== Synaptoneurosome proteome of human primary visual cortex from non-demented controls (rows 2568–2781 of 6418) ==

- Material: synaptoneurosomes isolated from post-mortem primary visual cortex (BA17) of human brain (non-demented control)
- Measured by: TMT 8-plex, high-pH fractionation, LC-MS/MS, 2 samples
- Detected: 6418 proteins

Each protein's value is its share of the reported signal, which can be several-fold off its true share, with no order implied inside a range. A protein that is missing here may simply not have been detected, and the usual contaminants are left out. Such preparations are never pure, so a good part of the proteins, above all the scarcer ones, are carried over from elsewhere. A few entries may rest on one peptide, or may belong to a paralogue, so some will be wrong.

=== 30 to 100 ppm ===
{"gene_name": "AACS", "accession": "Q86V21", "protein": "Acetoacetyl-CoA synthetase", "annotated_in": "cytoplasm and cytosol"}
{"gene_name": "AAMDC", "accession": "Q9H7C9", "protein": "Mth938 domain-containing protein", "annotated_in": "cytoplasm"}
{"gene_name": "ABCD2/ABCD1", "accession": "Q9UBJ2", "protein": "ATP-binding cassette sub-family D member 2", "annotated_in": "peroxisome"}
{"gene_name": "ACSBG1", "accession": "Q96GR2", "protein": "Long-chain-fatty-acid--CoA ligase ACSBG1", "annotated_in": "cytoplasm and cytoplasmic vesicle"}
{"gene_name": "ACTG1", "accession": "P63261", "protein": "Actin, cytoplasmic 2", "annotated_in": "cytoplasm and cytoskeleton"}
{"gene_name": "ADCY8", "accession": "P40145", "protein": "Adenylate cyclase type 8", "annotated_in": "cell membrane and basolateral cell membrane"}
{"gene_name": "ADGRB1", "accession": "O14514", "protein": "Adhesion G protein-coupled receptor B1", "annotated_in": "cell membrane and cell projection"}
{"gene_name": "ADGRL2", "accession": "O95490", "protein": "Adhesion G protein-coupled receptor L2", "annotated_in": "postsynaptic cell membrane"}
{"gene_name": "ADRM1", "accession": "Q16186", "protein": "Proteasomal ubiquitin receptor ADRM1", "annotated_in": "cytoplasm and nucleus"}
{"gene_name": "AIMP1", "accession": "Q12904", "protein": "Aminoacyl tRNA synthase complex-interacting multifunctional protein 1", "annotated_in": "nucleus and cytoplasm"}
{"gene_name": "AK2", "accession": "P54819", "protein": "Adenylate kinase 2, mitochondrial", "annotated_in": "mitochondrion"}
{"gene_name": "AKAP5", "accession": "P24588", "protein": "A-kinase anchor protein 5", "annotated_in": "postsynaptic recycling endosome membrane and cell projection"}
{"gene_name": "ANKIB1", "accession": "Q9P2G1", "protein": "Ankyrin repeat and IBR domain-containing protein 1", "annotated_in": ""}
{"gene_name": "APC", "accession": "P25054", "protein": "Adenomatous polyposis coli protein", "annotated_in": "cell junction and adherens junction"}
{"gene_name": "APOA2", "accession": "P02652", "protein": "Apolipoprotein A-II", "annotated_in": "secreted"}
{"gene_name": "ARMT1", "accession": "Q9H993", "protein": "Damage-control phosphatase ARMT1", "annotated_in": ""}
{"gene_name": "ATL3", "accession": "Q6DD88", "protein": "Atlastin-3", "annotated_in": "endoplasmic reticulum"}
{"gene_name": "B2R704", "accession": "B2R704", "protein": "cDNA, FLJ93207, highly similar to Homo sapiens microtubule-associated protein 7 (MAP7), mRNA", "annotated_in": ""}
{"gene_name": "BMPR2", "accession": "Q13873", "protein": "Bone morphogenetic protein receptor type-2", "annotated_in": "cell membrane"}
{"gene_name": "BRAF", "accession": "P15056", "protein": "Serine/threonine-protein kinase B-raf", "annotated_in": "nucleus and cytoplasm"}
{"gene_name": "BRINP1", "accession": "O60477", "protein": "BMP/retinoic acid-inducible neural-specific protein 1", "annotated_in": "cytoplasm"}
{"gene_name": "C12orf57", "accession": "Q99622", "protein": "Protein C10", "annotated_in": "cytoplasm"}
{"gene_name": "CBR4", "accession": "Q8N4T8", "protein": "3-oxoacyl-[acyl-carrier-protein] reductase", "annotated_in": "mitochondrion"}
{"gene_name": "CBX3", "accession": "Q13185", "protein": "Chromobox protein homolog 3", "annotated_in": "nucleus"}
{"gene_name": "CCAR2", "accession": "Q8N163", "protein": "Cell cycle and apoptosis regulator protein 2", "annotated_in": "nucleus and cytoplasm"}
{"gene_name": "CCDC22", "accession": "O60826", "protein": "Coiled-coil domain-containing protein 22", "annotated_in": "endosome and cytoplasm"}
{"gene_name": "CDC42EP1", "accession": "Q00587", "protein": "Cdc42 effector protein 1", "annotated_in": "endomembrane system and cytoplasm"}
{"gene_name": "CDH20", "accession": "Q9HBT6", "protein": "Cadherin-20", "annotated_in": "cell membrane"}
{"gene_name": "CDIP1", "accession": "Q9H305", "protein": "Cell death-inducing p53-target protein 1", "annotated_in": "late endosome membrane and lysosome"}
{"gene_name": "CDKL5", "accession": "O76039", "protein": "Cyclin-dependent kinase-like 5", "annotated_in": "nucleus and cytoplasm"}
{"gene_name": "CDS2", "accession": "O95674", "protein": "Phosphatidate cytidylyltransferase 2", "annotated_in": "endoplasmic reticulum"}
{"gene_name": "CHCHD4", "accession": "Q8N4Q1", "protein": "Mitochondrial intermembrane space import and assembly protein 40", "annotated_in": "mitochondrion"}
{"gene_name": "CHCHD6", "accession": "Q9BRQ6", "protein": "MICOS complex subunit MIC25", "annotated_in": "mitochondrion"}
{"gene_name": "CHML", "accession": "P26374", "protein": "Rab proteins geranylgeranyltransferase component A 2", "annotated_in": "cytoplasm and cytosol"}
{"gene_name": "CHMP1A", "accession": "Q9HD42", "protein": "Charged multivesicular body protein 1a", "annotated_in": "cytoplasm and endosome membrane"}
{"gene_name": "CISD2", "accession": "Q8N5K1", "protein": "CDGSH iron-sulfur domain-containing protein 2", "annotated_in": "endoplasmic reticulum and mitochondrion"}
{"gene_name": "CLCN3", "accession": "P51790", "protein": "H(+)/Cl(-) exchange transporter 3", "annotated_in": "early endosome membrane and late endosome membrane"}
{"gene_name": "CLIP3", "accession": "Q96DZ5", "protein": "CAP-Gly domain-containing linker protein 3", "annotated_in": "cell membrane and cytoplasm"}
{"gene_name": "CLPX", "accession": "O76031", "protein": "ATP-dependent clpX-like chaperone, mitochondrial", "annotated_in": "mitochondrion"}
{"gene_name": "CMC2", "accession": "Q9NRP2", "protein": "COX assembly mitochondrial protein 2 homolog", "annotated_in": "mitochondrion"}
{"gene_name": "CMTM5", "accession": "Q96DZ9", "protein": "CKLF-like MARVEL transmembrane domain-containing protein 5", "annotated_in": "membrane"}
{"gene_name": "CNTFR", "accession": "P26992", "protein": "Ciliary neurotrophic factor receptor subunit alpha", "annotated_in": "cell membrane"}
{"gene_name": "COMMD3", "accession": "Q9UBI1", "protein": "COMM domain-containing protein 3", "annotated_in": "cytoplasm and nucleus"}
{"gene_name": "COMMD4", "accession": "Q9H0A8", "protein": "COMM domain-containing protein 4", "annotated_in": "cytoplasm and nucleus"}
{"gene_name": "COMMD5", "accession": "Q9GZQ3", "protein": "COMM domain-containing protein 5", "annotated_in": "cytoplasm and nucleus"}
{"gene_name": "COPS6", "accession": "Q7L5N1", "protein": "COP9 signalosome complex subunit 6", "annotated_in": "nucleus and cytoplasm"}
{"gene_name": "COPS7A", "accession": "Q9UBW8", "protein": "COP9 signalosome complex subunit 7a", "annotated_in": "cytoplasm and nucleus"}
{"gene_name": "COQ8A", "accession": "Q8NI60", "protein": "Atypical kinase COQ8A, mitochondrial", "annotated_in": "mitochondrion"}
{"gene_name": "CPNE2", "accession": "Q96FN4", "protein": "Copine-2", "annotated_in": "cytoplasm and nucleus"}
{"gene_name": "CTNNA3", "accession": "A8K141", "protein": "Catenin (Cadherin-associated protein), alpha 3, isoform CRA_a", "annotated_in": ""}
{"gene_name": "CTPS2", "accession": "Q9NRF8", "protein": "CTP synthase 2", "annotated_in": ""}
{"gene_name": "D2HGDH", "accession": "Q8N465", "protein": "D-2-hydroxyglutarate dehydrogenase, mitochondrial", "annotated_in": "mitochondrion"}
{"gene_name": "DAGLB", "accession": "Q8NCG7", "protein": "Diacylglycerol lipase-beta", "annotated_in": "cell membrane"}
{"gene_name": "DARS2", "accession": "Q6PI48", "protein": "Aspartate--tRNA ligase, mitochondrial", "annotated_in": "mitochondrion"}
{"gene_name": "DCAF7", "accession": "P61962", "protein": "DDB1- and CUL4-associated factor 7", "annotated_in": "cytoplasm and nucleus"}
{"gene_name": "DCPS", "accession": "Q96C86", "protein": "m7GpppX diphosphatase", "annotated_in": "cytoplasm and nucleus"}
{"gene_name": "DNAJA4", "accession": "Q8WW22", "protein": "DnaJ homolog subfamily A member 4", "annotated_in": "membrane"}
{"gene_name": "DNAJB14", "accession": "Q8TBM8", "protein": "DnaJ homolog subfamily B member 14", "annotated_in": "endoplasmic reticulum and nucleus"}
{"gene_name": "DNAJC10", "accession": "Q8IXB1", "protein": "DnaJ homolog subfamily C member 10", "annotated_in": "endoplasmic reticulum"}
{"gene_name": "DRG1", "accession": "Q9Y295", "protein": "Developmentally-regulated GTP-binding protein 1", "annotated_in": "nucleus and cytoplasm"}
{"gene_name": "DYNLT3", "accession": "P51808", "protein": "Dynein light chain Tctex-type 3", "annotated_in": "nucleus and cytoplasm"}
{"gene_name": "EDC4", "accession": "Q6P2E9", "protein": "Enhancer of mRNA-decapping protein 4", "annotated_in": "cytoplasm and p-body"}
{"gene_name": "EFTUD2", "accession": "Q15029", "protein": "116 kDa U5 small nuclear ribonucleoprotein component", "annotated_in": "nucleus"}
{"gene_name": "EHD4", "accession": "Q9H223", "protein": "EH domain-containing protein 4", "annotated_in": "early endosome membrane and recycling endosome membrane"}
{"gene_name": "EIF1", "accession": "P41567", "protein": "Eukaryotic translation initiation factor 1", "annotated_in": "cytoplasm"}
{"gene_name": "EIF2B1", "accession": "Q14232", "protein": "Translation initiation factor eIF2B subunit alpha", "annotated_in": "cytoplasm and cytosol"}
{"gene_name": "EIF2B4", "accession": "Q9UI10", "protein": "Translation initiation factor eIF2B subunit delta", "annotated_in": "cytoplasm and cytosol"}
{"gene_name": "EIF3D", "accession": "O15371", "protein": "Eukaryotic translation initiation factor 3 subunit D", "annotated_in": "cytoplasm"}
{"gene_name": "EIF4E", "accession": "P06730", "protein": "Eukaryotic translation initiation factor 4E", "annotated_in": "cytoplasm and p-body"}
{"gene_name": "EIF5B", "accession": "O60841", "protein": "Eukaryotic translation initiation factor 5B", "annotated_in": "cytoplasm"}
{"gene_name": "EIPR1", "accession": "Q53HC9", "protein": "EARP and GARP complex-interacting protein 1", "annotated_in": "Golgi"}
{"gene_name": "EMC1", "accession": "Q8N766", "protein": "ER membrane protein complex subunit 1", "annotated_in": "endoplasmic reticulum"}
{"gene_name": "ERGIC1", "accession": "Q969X5", "protein": "Endoplasmic reticulum-Golgi intermediate compartment protein 1", "annotated_in": "endoplasmic reticulum and Golgi"}
{"gene_name": "FAIM2", "accession": "Q9BWQ8", "protein": "Protein lifeguard 2", "annotated_in": "cell membrane and membrane raft"}
{"gene_name": "FAM177A1", "accession": "Q8N128", "protein": "Protein FAM177A1", "annotated_in": ""}
{"gene_name": "FBXL20", "accession": "Q96IG2", "protein": "F-box/LRR-repeat protein 20", "annotated_in": "cytoplasm"}
{"gene_name": "FCSK", "accession": "Q8N0W3", "protein": "L-fucose kinase", "annotated_in": ""}
{"gene_name": "FHIP2A", "accession": "Q5W0V3", "protein": "FHF complex subunit HOOK interacting protein 2A", "annotated_in": ""}
{"gene_name": "FKBP15", "accession": "Q5T1M5", "protein": "FK506-binding protein 15", "annotated_in": "cytoplasm and cell projection"}
{"gene_name": "FXR2", "accession": "P51116", "protein": "RNA-binding protein FXR2", "annotated_in": "cytoplasm and cytoplasmic ribonucleoprotein granule"}
{"gene_name": "GNAI3", "accession": "P08754", "protein": "Guanine nucleotide-binding protein G(i) subunit alpha-3", "annotated_in": "cytoplasm and cell membrane"}
{"gene_name": "GNAL", "accession": "P38405", "protein": "Guanine nucleotide-binding protein G(olf) subunit alpha", "annotated_in": "cell membrane"}
{"gene_name": "GNPAT", "accession": "O15228", "protein": "Dihydroxyacetone phosphate acyltransferase", "annotated_in": "peroxisome"}
{"gene_name": "GPCPD1", "accession": "Q9NPB8", "protein": "Glycerophosphocholine phosphodiesterase GPCPD1", "annotated_in": "cytoplasm and cytosol"}
{"gene_name": "GPR37L1", "accession": "O60883", "protein": "G-protein coupled receptor 37-like 1", "annotated_in": "cell membrane and cell projection"}
{"gene_name": "GRSF1", "accession": "Q12849", "protein": "G-rich sequence factor 1", "annotated_in": "mitochondrion and cytoplasm"}
{"gene_name": "GTPBP1", "accession": "O00178", "protein": "GTP-binding protein 1", "annotated_in": "cytoplasm"}
{"gene_name": "GUF1", "accession": "Q8N442", "protein": "Translation factor GUF1, mitochondrial", "annotated_in": "mitochondrion"}
{"gene_name": "HCLS1", "accession": "P14317", "protein": "Hematopoietic lineage cell-specific protein", "annotated_in": "membrane and cytoplasm"}
{"gene_name": "HDHD2", "accession": "Q9H0R4", "protein": "Haloacid dehalogenase-like hydrolase domain-containing protein 2", "annotated_in": ""}
{"gene_name": "HECTD1", "accession": "Q9ULT8", "protein": "E3 ubiquitin-protein ligase HECTD1", "annotated_in": ""}
{"gene_name": "HEXB", "accession": "P07686", "protein": "Beta-hexosaminidase subunit beta", "annotated_in": "lysosome and cytoplasmic vesicle"}
{"gene_name": "HNMT", "accession": "P50135", "protein": "Histamine N-methyltransferase", "annotated_in": "cytoplasm"}
{"gene_name": "HSD17B8", "accession": "Q92506", "protein": "(3R)-3-hydroxyacyl-CoA dehydrogenase", "annotated_in": "mitochondrion"}
{"gene_name": "HTATIP2", "accession": "Q9BUP3", "protein": "Protein HTATIP2", "annotated_in": "cytoplasm"}
{"gene_name": "HTRA1", "accession": "Q92743", "protein": "Serine protease HTRA1", "annotated_in": "cell membrane and secreted"}
{"gene_name": "I6TRR8", "accession": "I6TRR8", "protein": "SND1-BRAF fusion", "annotated_in": ""}
{"gene_name": "IDE", "accession": "P14735", "protein": "Insulin-degrading enzyme", "annotated_in": "cytoplasm and cytosol"}
{"gene_name": "JAK1", "accession": "P23458", "protein": "Tyrosine-protein kinase JAK1", "annotated_in": "endomembrane system"}
{"gene_name": "KCNQ2", "accession": "O43526", "protein": "Potassium voltage-gated channel subfamily KQT member 2", "annotated_in": "cell membrane"}
{"gene_name": "KCTD8", "accession": "Q6ZWB6", "protein": "BTB/POZ domain-containing protein KCTD8", "annotated_in": "presynaptic cell membrane and postsynaptic cell membrane"}
{"gene_name": "KHDRBS3", "accession": "O75525", "protein": "KH domain-containing, RNA-binding, signal transduction-associated protein 3", "annotated_in": "nucleus"}
{"gene_name": "KIT", "accession": "P10721", "protein": "Mast/stem cell growth factor receptor Kit", "annotated_in": "cell membrane and cytoplasm"}
{"gene_name": "LRRC4B", "accession": "Q9NT99", "protein": "Leucine-rich repeat-containing protein 4B", "annotated_in": "membrane and presynaptic cell membrane"}
{"gene_name": "LRRC8B", "accession": "Q6P9F7", "protein": "Volume-regulated anion channel subunit LRRC8B", "annotated_in": "cell membrane and endoplasmic reticulum"}
{"gene_name": "LYPLA1", "accession": "O75608", "protein": "Acyl-protein thioesterase 1", "annotated_in": "cytoplasm and cell membrane"}
{"gene_name": "LYRM1", "accession": "O43325", "protein": "LYR motif-containing protein 1", "annotated_in": "nucleus"}
{"gene_name": "LZIC", "accession": "Q8WZA0", "protein": "Protein LZIC", "annotated_in": ""}
{"gene_name": "MAP4K3", "accession": "Q8IVH8", "protein": "Mitogen-activated protein kinase kinase kinase kinase 3", "annotated_in": ""}
{"gene_name": "MAP4K4", "accession": "O95819", "protein": "Mitogen-activated protein kinase kinase kinase kinase 4", "annotated_in": "cytoplasm"}
{"gene_name": "MAST3", "accession": "O60307", "protein": "Microtubule-associated serine/threonine-protein kinase 3", "annotated_in": "cytoplasm"}
{"gene_name": "MCAT", "accession": "Q8IVS2", "protein": "Malonyl-CoA-acyl carrier protein transacylase, mitochondrial", "annotated_in": "mitochondrion"}
{"gene_name": "MESD", "accession": "Q14696", "protein": "LRP chaperone MESD", "annotated_in": "endoplasmic reticulum"}
{"gene_name": "MLF2", "accession": "Q15773", "protein": "Myeloid leukemia factor 2", "annotated_in": "cytoplasm and nucleus"}
{"gene_name": "MMAB", "accession": "Q96EY8", "protein": "Corrinoid adenosyltransferase MMAB", "annotated_in": "mitochondrion"}
{"gene_name": "MOGS", "accession": "Q13724", "protein": "Mannosyl-oligosaccharide glucosidase", "annotated_in": "endoplasmic reticulum"}
{"gene_name": "MRPL15", "accession": "Q9P015", "protein": "Large ribosomal subunit protein uL15m", "annotated_in": "mitochondrion"}
{"gene_name": "MRPL37", "accession": "Q9BZE1", "protein": "Large ribosomal subunit protein mL37", "annotated_in": "mitochondrion"}
{"gene_name": "MRPL45", "accession": "Q9BRJ2", "protein": "Large ribosomal subunit protein mL45", "annotated_in": "mitochondrion"}
{"gene_name": "MRPS16", "accession": "Q9Y3D3", "protein": "Small ribosomal subunit protein bS16m", "annotated_in": "mitochondrion"}
{"gene_name": "MRPS18B", "accession": "Q9Y676", "protein": "Small ribosomal subunit protein mS40", "annotated_in": "mitochondrion"}
{"gene_name": "MRPS30", "accession": "Q9NP92", "protein": "Large ribosomal subunit protein mL65", "annotated_in": "mitochondrion"}
{"gene_name": "MRPS5", "accession": "P82675", "protein": "Small ribosomal subunit protein uS5m", "annotated_in": "mitochondrion"}
{"gene_name": "MTRES1", "accession": "Q9P0P8", "protein": "Mitochondrial transcription rescue factor 1", "annotated_in": "mitochondrion"}
{"gene_name": "MVD", "accession": "P53602", "protein": "Diphosphomevalonate decarboxylase", "annotated_in": "cytoplasm"}
{"gene_name": "MXRA7", "accession": "P84157", "protein": "Matrix-remodeling-associated protein 7", "annotated_in": "membrane"}
{"gene_name": "NDUFAF5", "accession": "Q5TEU4", "protein": "Arginine-hydroxylase NDUFAF5, mitochondrial", "annotated_in": "mitochondrion"}
{"gene_name": "NDUFB1", "accession": "O75438", "protein": "NADH dehydrogenase [ubiquinone] 1 beta subcomplex subunit 1", "annotated_in": "mitochondrion"}
{"gene_name": "NECAB1", "accession": "Q8N987", "protein": "N-terminal EF-hand calcium-binding protein 1", "annotated_in": "cytoplasm"}
{"gene_name": "NISCH", "accession": "Q9Y2I1", "protein": "Nischarin", "annotated_in": "cell membrane and cytoplasm"}
{"gene_name": "NMRAL1", "accession": "Q9HBL8", "protein": "NmrA-like family domain-containing protein 1", "annotated_in": "cytoplasm and perinuclear region"}
{"gene_name": "OPHN1", "accession": "O60890", "protein": "Oligophrenin-1", "annotated_in": "postsynapse and presynapse"}
{"gene_name": "OSTF1", "accession": "Q92882", "protein": "Osteoclast-stimulating factor 1", "annotated_in": "cytoplasm"}
{"gene_name": "PCDH10", "accession": "Q9P2E7", "protein": "Protocadherin-10", "annotated_in": "cell membrane"}
{"gene_name": "PCDHAC2/PCDHA10", "accession": "Q9Y5I4", "protein": "Protocadherin alpha-C2", "annotated_in": "cell membrane"}
{"gene_name": "PDPR", "accession": "Q8NCN5", "protein": "Pyruvate dehydrogenase phosphatase regulatory subunit, mitochondrial", "annotated_in": "mitochondrion"}
{"gene_name": "PEF1", "accession": "Q9UBV8", "protein": "Peflin", "annotated_in": "cytoplasm and endoplasmic reticulum"}
{"gene_name": "PFDN2", "accession": "Q9UHV9", "protein": "Prefoldin subunit 2", "annotated_in": "nucleus and cytoplasm"}
{"gene_name": "PGRMC2", "accession": "O15173", "protein": "Membrane-associated progesterone receptor component 2", "annotated_in": "membrane and nucleus"}
{"gene_name": "PHLDB1", "accession": "Q86UU1", "protein": "Pleckstrin homology-like domain family B member 1", "annotated_in": ""}
{"gene_name": "PI4K2A", "accession": "Q9BTU6", "protein": "Phosphatidylinositol 4-kinase type 2-alpha", "annotated_in": "Golgi and membrane raft"}
{"gene_name": "PIKFYVE", "accession": "Q9Y2I7", "protein": "1-phosphatidylinositol 3-phosphate 5-kinase", "annotated_in": "endosome membrane and early endosome membrane"}
{"gene_name": "PISD", "accession": "Q9UG56", "protein": "Phosphatidylserine decarboxylase proenzyme, mitochondrial", "annotated_in": "mitochondrion and cytoplasm"}
{"gene_name": "PITPNM2", "accession": "Q9BZ72", "protein": "Membrane-associated phosphatidylinositol transfer protein 2", "annotated_in": "endomembrane system"}
{"gene_name": "PLAAT3", "accession": "P53816", "protein": "Phospholipase A and acyltransferase 3", "annotated_in": "cell membrane and cytoplasm"}
{"gene_name": "PLPBP", "accession": "O94903", "protein": "Pyridoxal phosphate homeostasis protein", "annotated_in": ""}
{"gene_name": "PLPP1", "accession": "O14494", "protein": "Phospholipid phosphatase 1", "annotated_in": "cell membrane and apical cell membrane"}
{"gene_name": "PMVK", "accession": "Q15126", "protein": "Phosphomevalonate kinase", "annotated_in": "cytoplasm and cytosol"}
{"gene_name": "PPIP5K2", "accession": "O43314", "protein": "Inositol hexakisphosphate and diphosphoinositol-pentakisphosphate kinase 2", "annotated_in": "cytoplasm and cytosol"}
{"gene_name": "PPL", "accession": "O60437", "protein": "Periplakin", "annotated_in": "cell junction and desmosome"}
{"gene_name": "PPM1B", "accession": "O75688", "protein": "Protein phosphatase 1B", "annotated_in": "cytoplasm and cytosol"}
{"gene_name": "PRKACA", "accession": "P17612", "protein": "cAMP-dependent protein kinase catalytic subunit alpha", "annotated_in": "cytoplasm and cell membrane"}
{"gene_name": "PTPN5", "accession": "P54829", "protein": "Tyrosine-protein phosphatase non-receptor type 5", "annotated_in": "endoplasmic reticulum"}
{"gene_name": "RAB11FIP2", "accession": "Q7L804", "protein": "Rab11 family-interacting protein 2", "annotated_in": "cell projection and phagocytic cup"}
{"gene_name": "RAB15", "accession": "P59190", "protein": "Ras-related protein Rab-15", "annotated_in": "cell membrane"}
{"gene_name": "RAB30", "accession": "Q15771", "protein": "Ras-related protein Rab-30", "annotated_in": "membrane and Golgi"}
{"gene_name": "RAB37", "accession": "Q96AX2", "protein": "Ras-related protein Rab-37", "annotated_in": "cytoplasmic vesicle and cell projection"}
{"gene_name": "RAB3B", "accession": "P20337", "protein": "Ras-related protein Rab-3B", "annotated_in": "cell membrane and Golgi"}
{"gene_name": "RAB5A", "accession": "P20339", "protein": "Ras-related protein Rab-5A", "annotated_in": "cell membrane and early endosome membrane"}
{"gene_name": "RABGAP1L", "accession": "Q5R372", "protein": "Rab GTPase-activating protein 1-like", "annotated_in": "cytoplasmic vesicle and early endosome"}
{"gene_name": "RELA", "accession": "Q04206", "protein": "Transcription factor p65", "annotated_in": "nucleus and cytoplasm"}
{"gene_name": "RGS7BP", "accession": "Q6MZT1", "protein": "Regulator of G-protein signaling 7-binding protein", "annotated_in": "nucleus and cytoplasm"}
{"gene_name": "RLBP1", "accession": "P12271", "protein": "Retinaldehyde-binding protein 1", "annotated_in": "cytoplasm"}
{"gene_name": "RMC1", "accession": "Q96DM3", "protein": "Regulator of MON1-CCZ1 complex", "annotated_in": "lysosome and late endosome membrane"}
{"gene_name": "RMDN1", "accession": "Q96DB5", "protein": "Regulator of microtubule dynamics protein 1", "annotated_in": "cytoplasm and cytoskeleton"}
{"gene_name": "RPL21", "accession": "P46778", "protein": "Large ribosomal subunit protein eL21", "annotated_in": "cytoplasm and cytosol"}
{"gene_name": "RPL35", "accession": "P42766", "protein": "Large ribosomal subunit protein uL29", "annotated_in": "cytoplasm"}
{"gene_name": "RPL36", "accession": "Q9Y3U8", "protein": "Large ribosomal subunit protein eL36", "annotated_in": "cytoplasm and cytosol"}
{"gene_name": "RPL37A", "accession": "P61513", "protein": "Large ribosomal subunit protein eL43", "annotated_in": "cytoplasm"}
{"gene_name": "RPS6", "accession": "P62753", "protein": "Small ribosomal subunit protein eS6", "annotated_in": "cytoplasm and nucleus"}
{"gene_name": "RTCA", "accession": "O00442", "protein": "RNA 3'-terminal phosphate cyclase", "annotated_in": "nucleus and nucleoplasm"}
{"gene_name": "S100A6", "accession": "P06703", "protein": "Protein S100-A6", "annotated_in": "nucleus and cytoplasm"}
{"gene_name": "SARM1", "accession": "Q6SZW1", "protein": "NAD(+) hydrolase SARM1", "annotated_in": "cytoplasm and cell projection"}
{"gene_name": "SCN4B", "accession": "Q8IWT1", "protein": "Sodium channel regulatory subunit beta-4", "annotated_in": "cell membrane"}
{"gene_name": "SCYL2", "accession": "Q6P3W7", "protein": "SCY1-like protein 2", "annotated_in": "cytoplasmic vesicle and clathrin-coated vesicle"}
{"gene_name": "SERPINB9", "accession": "P50453", "protein": "Serpin B9", "annotated_in": "cytoplasm"}
{"gene_name": "SIK3", "accession": "Q9Y2K2", "protein": "Serine/threonine-protein kinase SIK3", "annotated_in": "cytoplasm"}
{"gene_name": "SIRT5", "accession": "Q9NXA8", "protein": "NAD-dependent protein deacylase sirtuin-5, mitochondrial", "annotated_in": "mitochondrion and cytoplasm"}
{"gene_name": "SLC17A6", "accession": "Q9P2U8", "protein": "Vesicular glutamate transporter 2", "annotated_in": "cytoplasmic vesicle and secretory vesicle"}
{"gene_name": "SLC25A46", "accession": "Q96AG3", "protein": "Mitochondrial outer membrane protein SLC25A46", "annotated_in": "mitochondrion"}
{"gene_name": "SLC4A3", "accession": "P48751", "protein": "Anion exchange protein 3", "annotated_in": "cell membrane"}
{"gene_name": "SNF8", "accession": "Q96H20", "protein": "Vacuolar-sorting protein SNF8", "annotated_in": "cytoplasm and endosome membrane"}
{"gene_name": "SNX7", "accession": "Q9UNH6", "protein": "Sorting nexin-7", "annotated_in": "early endosome membrane"}
{"gene_name": "SRP14", "accession": "P37108", "protein": "Signal recognition particle 14 kDa protein", "annotated_in": "cytoplasm"}
{"gene_name": "STS", "accession": "P08842", "protein": "Steryl-sulfatase", "annotated_in": "cytoplasmic vesicle and secretory vesicle"}
{"gene_name": "STT3A", "accession": "P46977", "protein": "Dolichyl-diphosphooligosaccharide--protein glycosyltransferase subunit STT3A", "annotated_in": "endoplasmic reticulum"}
{"gene_name": "SYNJ2", "accession": "O15056", "protein": "Synaptojanin-2", "annotated_in": "cytoplasm and cell membrane"}
{"gene_name": "TARS3", "accession": "A2RTX5", "protein": "Threonine--tRNA ligase 2, cytoplasmic", "annotated_in": "cytoplasm and nucleus"}
{"gene_name": "TBC1D1", "accession": "Q86TI0", "protein": "TBC1 domain family member 1", "annotated_in": "nucleus"}
{"gene_name": "TBC1D23", "accession": "Q9NUY8", "protein": "TBC1 domain family member 23", "annotated_in": "Golgi and cytoplasmic vesicle"}
{"gene_name": "TBCK", "accession": "Q8TEA7", "protein": "TBC domain-containing protein kinase-like protein", "annotated_in": "cytoplasm and cytoskeleton"}
{"gene_name": "TDRKH", "accession": "Q9Y2W6", "protein": "Tudor and KH domain-containing protein", "annotated_in": "cytoplasm and mitochondrion"}
{"gene_name": "TESC", "accession": "Q96BS2", "protein": "Calcineurin B homologous protein 3", "annotated_in": "nucleus and cytoplasm"}
{"gene_name": "TMEM35A", "accession": "Q53FP2", "protein": "Novel acetylcholine receptor chaperone", "annotated_in": "peroxisome and cytoplasmic vesicle"}
{"gene_name": "TNS3", "accession": "Q68CZ2", "protein": "Tensin-3", "annotated_in": "cell junction and focal adhesion"}
{"gene_name": "TOP2B", "accession": "Q02880", "protein": "DNA topoisomerase 2-beta", "annotated_in": "nucleus and nucleolus"}
{"gene_name": "TSG101", "accession": "Q99816", "protein": "Tumor susceptibility gene 101 protein", "annotated_in": "cytoplasm and early endosome membrane"}
{"gene_name": "TTC1", "accession": "Q99614", "protein": "Tetratricopeptide repeat protein 1", "annotated_in": ""}
{"gene_name": "TTYH2", "accession": "Q9BSA4", "protein": "Protein tweety homolog 2", "annotated_in": "cell membrane"}
{"gene_name": "TUBB8", "accession": "Q3ZCM7", "protein": "Tubulin beta-8 chain", "annotated_in": "cytoplasm and cytoskeleton"}
{"gene_name": "UBE4B", "accession": "O95155", "protein": "Ubiquitin conjugation factor E4 B", "annotated_in": "cytoplasm and nucleus"}
{"gene_name": "UBLCP1", "accession": "Q8WVY7", "protein": "Ubiquitin-like domain-containing CTD phosphatase 1", "annotated_in": "nucleus"}
{"gene_name": "UBR3", "accession": "Q6ZT12", "protein": "E3 ubiquitin-protein ligase UBR3", "annotated_in": "membrane"}
{"gene_name": "UBXN4", "accession": "Q92575", "protein": "UBX domain-containing protein 4", "annotated_in": "endoplasmic reticulum and nucleus"}
{"gene_name": "UFD1", "accession": "Q92890", "protein": "Ubiquitin recognition factor in ER-associated degradation protein 1", "annotated_in": "nucleus and cytoplasm"}
{"gene_name": "ULK3", "accession": "Q6PHR2", "protein": "Serine/threonine-protein kinase ULK3", "annotated_in": "cytoplasm"}
{"gene_name": "UMPS", "accession": "P11172", "protein": "Uridine 5'-monophosphate synthase", "annotated_in": ""}
{"gene_name": "UNC5C", "accession": "O95185", "protein": "Netrin receptor UNC5C", "annotated_in": "cell membrane and cell surface"}
{"gene_name": "UPF2", "accession": "Q9HAU5", "protein": "Regulator of nonsense transcripts 2", "annotated_in": "cytoplasm and perinuclear region"}
{"gene_name": "UQCC2", "accession": "Q9BRT2", "protein": "Ubiquinol-cytochrome c reductase complex assembly factor 2", "annotated_in": "mitochondrion"}
{"gene_name": "USP10", "accession": "Q14694", "protein": "Ubiquitin carboxyl-terminal hydrolase 10", "annotated_in": "cytoplasm and nucleus"}
{"gene_name": "YME1L1", "accession": "Q96TA2", "protein": "ATP-dependent zinc metalloprotease YME1L1", "annotated_in": "mitochondrion"}
{"gene_name": "ZC3HAV1", "accession": "Q7Z2W4", "protein": "Zinc finger CCCH-type antiviral protein 1", "annotated_in": "cytoplasm and nucleus"}
{"gene_name": "ZDHHC5", "accession": "Q9C0B5", "protein": "Palmitoyltransferase ZDHHC5", "annotated_in": "cell membrane and synapse"}